== Q32T06 Endopin 2C in Bos taurus ==

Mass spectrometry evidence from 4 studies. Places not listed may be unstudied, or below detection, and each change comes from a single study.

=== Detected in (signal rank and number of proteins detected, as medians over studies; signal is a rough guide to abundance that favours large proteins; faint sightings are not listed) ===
  cumulus cells [rank 530 of 2100 (1 study)]
  kidney [rank 1700 of 5200 (1 study)]
  blastocyst [rank 1500 of 2300 (1 study)]

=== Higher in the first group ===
  5 days of high-intensity feed restriction vs before restriction — skimmed milk of mid-lactation Holstein cows — 1.6x (n=8)